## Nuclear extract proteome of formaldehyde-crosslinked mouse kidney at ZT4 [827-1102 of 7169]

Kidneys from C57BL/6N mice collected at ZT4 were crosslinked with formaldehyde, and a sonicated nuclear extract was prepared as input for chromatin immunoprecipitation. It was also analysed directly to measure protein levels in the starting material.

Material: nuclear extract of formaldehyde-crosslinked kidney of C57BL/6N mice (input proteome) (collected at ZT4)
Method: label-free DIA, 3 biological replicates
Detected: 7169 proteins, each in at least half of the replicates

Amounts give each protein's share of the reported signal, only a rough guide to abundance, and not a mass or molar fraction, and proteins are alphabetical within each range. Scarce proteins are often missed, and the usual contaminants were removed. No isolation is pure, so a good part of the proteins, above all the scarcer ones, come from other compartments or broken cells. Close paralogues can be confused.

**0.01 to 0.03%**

| gene | known location |
| --- | --- |
| 4931406C07Rik |  |
| Aass | mitochondrion |
| Abi1 | cytoplasm and nucleus |
| Acad10 |  |
| Acad11 | peroxisome and mitochondrion |
| Acin1 | nucleus and nucleoplasm |
| Acot9 | mitochondrion |
| Acox2 | peroxisome |
| Acp1 | cytoplasm |
| Acsf3 | mitochondrion |
| Acsm5 | mitochondrion |
| Acss1 | mitochondrion |
| Adar | cytoplasm and nucleus |
| Adhfe1 | mitochondrion |
| Agfg1 | nucleus and cytoplasmic vesicle |
| Agps | peroxisome |
| Agxt2 | mitochondrion |
| Ahcyl2 | cytoplasm and microsome |
| Aif1l | cytoplasm and cytoskeleton |
| Aifm1 | mitochondrion and cytoplasm |
| Aimp1 | nucleus and cytoplasm |
| Akr1c18 | cytoplasm |
| Akr1c6 |  |
| Aldh3a2 | membrane and microsome membrane |
| Aldh5a1 | mitochondrion |
| Aldh8a1 | cytoplasm |
| Aldh9a1 | cytoplasm and cytosol |
| Anxa2 | secreted and extracellular space |
| Apoe | secreted and extracellular space |
| App | cell membrane and membrane |
| Arpc2 | cytoplasm and cytoskeleton |
| Arpc5l | cytoplasm and cytoskeleton |
| As3mt | cytoplasm and cytosol |
| Aspdh |  |
| Atp5pf | mitochondrion |
| Atp6ap1 | endoplasmic reticulum and cytoplasmic vesicle |
| Atp6v1g3 |  |
| Bcam | cell membrane |
| Bcap31 | endoplasmic reticulum |
| Bcas2 | nucleus and nucleolus |
| Bckdk | mitochondrion |
| Bclaf1 | cytoplasm and nucleus |
| Bdh2 | cytoplasm |
| Bid | cytoplasm and mitochondrion |
| Bola2 | cytoplasm and nucleus |
| Brwd1 | cytoplasm and nucleus |
| Calr | endoplasmic reticulum and cytoplasm |
| Calu | endoplasmic reticulum and Golgi |
| Cap1 | cell membrane |
| Cbr4 | mitochondrion |
| Ccdc124 | cytoplasm and cytoskeleton |
| Cct4 | cytoplasm and melanosome |
| Cct6a | cytoplasm |
| Ces1d | endoplasmic reticulum and cytoplasm |
| Cgnl1 | cell junction and tight junction |
| Chchd6 | mitochondrion |
| Cherp | cytoplasm and perinuclear region |
| Chmp4b | cytoplasm and cytosol |
| Cisd2 | endoplasmic reticulum and mitochondrion |
| Ckap4 | endoplasmic reticulum and cell membrane |
| Clic5 | Golgi and cytoplasm |
| Clpp | mitochondrion |
| Cltrn | cell membrane |
| Cmc2 | mitochondrion |
| Coasy | cytoplasm and mitochondrion |
| Cobll1 |  |
| Col18a1 | secreted and extracellular space |
| Col1a1 | secreted and extracellular space |
| Col4a2 | secreted and extracellular space |
| Commd5 | nucleus and cytoplasm |
| Commd8 | cytoplasm and nucleus |
| Commd9 | nucleus and cytoplasmic vesicle |
| Cops7a | cytoplasm and nucleus |
| Cox7c | mitochondrion |
| Crat | endoplasmic reticulum and peroxisome |
| Crot | peroxisome |
| Csad |  |
| Ctsb | lysosome and melanosome |
| Cyb5r3 | endoplasmic reticulum and mitochondrion |
| Cyp2c54 | endoplasmic reticulum and microsome membrane |
| Cyp3a11 | endoplasmic reticulum and microsome membrane |
| Czib |  |
| Dars1 | cytoplasm |
| Dbnl | cytoplasm and cytoskeleton |
| Dctn1 | cytoplasm and cytoskeleton |
| Ddost | endoplasmic reticulum |
| Ddx17 | nucleus and nucleolus |
| Ddx39b | nucleus and cytoplasm |
| Ddx3x | cell membrane and nucleus |
| Dhx9 | nucleus and nucleoplasm |
| Dlg1 | cell membrane and basolateral cell membrane |
| Dnaja3 | mitochondrion and cytoplasm |
| Dnajc12 | cytoplasm |
| Dnm1l | cytoplasm and cytosol |
| Dync1h1 | cytoplasm and cytoskeleton |
| Eci3 | peroxisome |
| Edf1 | cytoplasm and nucleus |
| Efhd2 | membrane raft |
| Ehd2 | cell membrane and membrane |
| Eif1 | cytoplasm |
| Eif3a | cytoplasm and cytoskeleton |
| Eif3f | cytoplasm |
| Eif3k | nucleus and cytoplasm |
| Eif4a2 |  |
| Eif4e | cytoplasm and p-body |
| Eny2 | nucleus and nucleoplasm |
| Epb41l3 | cytoplasm and cytoskeleton |
| Etfdh | mitochondrion |
| Ewsr1 | nucleus and cytoplasm |
| Fam162a | mitochondrion |
| Fhit | cytoplasm and nucleus |
| Folr1 | cell membrane and apical cell membrane |
| Fth1 | cytoplasm and cytoplasmic vesicle |
| Gclc |  |
| Gdi2 | cytoplasm and membrane |
| Gipc2 | cytoplasm |
| Glg1 | cell membrane and Golgi |
| Gls | mitochondrion and cytoplasm |
| Gnai2 | cytoplasm and cytoskeleton |
| Gopc | cytoplasm and Golgi |
| Gorasp2 | Golgi and endoplasmic reticulum |
| Gosr1 | Golgi |
| Gpx4 | mitochondrion and cytoplasm |
| Grsf1 | mitochondrion |
| Gspt1 |  |
| Gsta4 | cytoplasm |
| Guk1 | photoreceptor inner segment and cytoplasm |
| Hadha | mitochondrion |
| Hgs | cytoplasm and early endosome membrane |
| Hmga1 | nucleus and chromosome |
| Hnrnph3 |  |
| Hnrnpr |  |
| Hoga1 | mitochondrion |
| Hp1bp3 | nucleus and chromosome |
| Hpcal1 | membrane |
| Hsd17b11 | endoplasmic reticulum and lipid droplet |
| Hsd17b8 | mitochondrion |
| Hsdl2 | peroxisome and mitochondrion |
| Hykk | cytoplasm |
| Idh3g | mitochondrion |
| Ighg2c |  |
| Ilf2 | nucleus and nucleolus |
| Iscu | mitochondrion |
| Itga3 | cell membrane and cell projection |
| Itga6 | cell membrane |
| Khdrbs3 | nucleus |
| Kng1 | secreted and extracellular space |
| L2hgdh | mitochondrion |
| Lamtor1 | lysosome and late endosome membrane |
| Lipa | lysosome |
| Lman1 | endoplasmic reticulum and Golgi |
| Lrpprc | mitochondrion and nucleus |
| Lsp1 | cell membrane |
| Man2b2 | secreted |
| Mbnl1 | nucleus and cytoplasm |
| Me1 | cytoplasm |
| Memo1 |  |
| Mep1b | cell membrane and secreted |
| Metap1 | cytoplasm |
| Mid2 | cytoplasm and cytoskeleton |
| Miox | cytoplasm |
| Mlip | nucleus and pml body |
| Mrpl12 | mitochondrion |
| Mrpl27 | mitochondrion |
| Mrpl58 | mitochondrion |
| Mrps22 | mitochondrion |
| Mrps26 | mitochondrion |
| Mrps28 | mitochondrion |
| Mrps31 | mitochondrion |
| Mrps7 | mitochondrion |
| Mtdh | endoplasmic reticulum and nucleus |
| Myh10 | cell projection and lamellipodium |
| Myo1c | cytoplasm and nucleus |
| Nampt | nucleus and cytoplasm |
| Nap1l1 | nucleus and cytoplasm |
| Nat8f1 |  |
| Ncbp2as2 |  |
| Ndufa9 | mitochondrion |
| Nmnat3 | mitochondrion |
| Nop2 | nucleus and nucleolus |
| Nubpl | mitochondrion |
| Nudc | cytoplasm and cytoskeleton |
| Nup43 | chromosome and centromere |
| Opa1 | mitochondrion |
| Pa2g4 | cytoplasm and nucleus |
| Pacsin3 | cytoplasm and cell membrane |
| Pafah1b2 | cytoplasm |
| Pakap | apical cell membrane |
| Pdlim4 | cytoplasm and cytoskeleton |
| Pf4 | secreted |
| Pfn1 | cytoplasm and cytoskeleton |
| Pgd | cytoplasm |
| Pgrmc1 | microsome membrane and endoplasmic reticulum |
| Pip4k2c | endoplasmic reticulum and cytoplasm |
| Plekha7 | cell junction and adherens junction |
| Pm20d1 | secreted |
| Ppid | cytoplasm and nucleus |
| Prdx4 | cytoplasm and endoplasmic reticulum |
| Prorsd1 |  |
| Prps2 |  |
| Psip1 | nucleus |
| Psmb6 | cytoplasm and nucleus |
| Psmb7 | cytoplasm and nucleus |
| Psmc1 | cytoplasm and nucleus |
| Psmc3 | cytoplasm and nucleus |
| Psmc4 | cytoplasm and nucleus |
| Psmc5 | cytoplasm and nucleus |
| Pspc1 | nucleus and nucleolus |
| Purb | nucleus |
| Rab11fip5 | cytoplasm and recycling endosome membrane |
| Rad23b | nucleus and cytoplasm |
| Rbm39 | nucleus |
| Retn | secreted |
| Rnps1 | nucleus and cytoplasm |
| Rpl14 | cytoplasm |
| Rpl19 | cytoplasm |
| Rpl22 | cytoplasm |
| Rpl22l1 |  |
| Rpl23 | cytoplasm |
| Rpl24 | cytoplasm |
| Rpl36 | cytoplasm and cytosol |
| Rpl36a | cytoplasm |
| Rpl7a | cytoplasm |
| Rpl8 | cytoplasm |
| Rpl9 | cytoplasm |
| Rpn2 | endoplasmic reticulum |
| Rps15 | cytoplasm |
| Rps27 | cytoplasm and nucleus |
| Rtcb | nucleus and cytoplasm |
| Rtn3 | endoplasmic reticulum and Golgi |
| S100a11 | cytoplasm and nucleus |
| S100a6 | nucleus and cytoplasm |
| S100g |  |
| Sec11a | endoplasmic reticulum |
| Sec13 | cytoplasmic vesicle and copii-coated vesicle membrane |
| Sec22b | endoplasmic reticulum and Golgi |
| Sephs2 |  |
| Septin11 | cytoplasm and cytoskeleton |
| Serpina1c | secreted |
| Set | cytoplasm and cytosol |
| Sf1 | nucleus |
| Sf3b5 | nucleus |
| Sf3b6 | nucleus |
| Sigirr | membrane |
| Skic8 | nucleus and cytoplasm |
| Smap1 | cell membrane |
| Smarcc2 | nucleus |
| Snd1 | cytoplasm and nucleus |
| Sqor | mitochondrion |
| Srsf10 | nucleus |
| Srsf2 | nucleus and nucleoplasm |
| Ssb | nucleus |
| Stx7 | early endosome membrane |
| Taf15 |  |
| Tagln2 |  |
| Tbc1d10b | cytoplasm |
| Tcp1 | cytoplasm and cytosol |
| Timm9 | mitochondrion |
| Tinagl1 | secreted |
| Tmed4 | endoplasmic reticulum |
| Tmed7 |  |
| Tmt1b | endoplasmic reticulum and lipid droplet |
| Tnxb |  |
| Trmt112 | nucleus and nucleoplasm |
| Twf1 | cytoplasm and cytoskeleton |
| Txndc5 | endoplasmic reticulum |
| Ube2v2 |  |
| Ubxn1 | cytoplasm |
| Urod | cytoplasm and cytosol |
| Vamp8 | lysosome and late endosome membrane |
| Vcan | secreted and extracellular space |
| Vps11 | late endosome membrane and lysosome |
| Vps25 | cytoplasm and endosome membrane |
| Vps4b | late endosome membrane |
| Zc3h13 | nucleus and nucleoplasm |
| Znrf2 | endosome membrane and lysosome |